== NUDT27 Nudix hydrolase 27, chloroplastic in Arabidopsis thaliana [Q9FNH4] ==

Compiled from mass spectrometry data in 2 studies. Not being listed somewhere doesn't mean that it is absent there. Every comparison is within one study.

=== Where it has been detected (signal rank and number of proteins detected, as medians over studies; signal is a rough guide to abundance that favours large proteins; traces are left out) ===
whole plant: no. 4500 of 10000 (1 study)

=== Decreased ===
Arabidopsis thaliana Col-0 plants; nitrogen starvation vs control with nitrogen: 5.2-fold (n=4)
Arabidopsis thaliana plants; carbon starvation vs control with carbon, in atg5 knockout: quantified only in atg5 control (n=4)
Arabidopsis thaliana plants; carbon starvation vs control with carbon, in atg7 knockout: quantified only in atg7 control (n=4)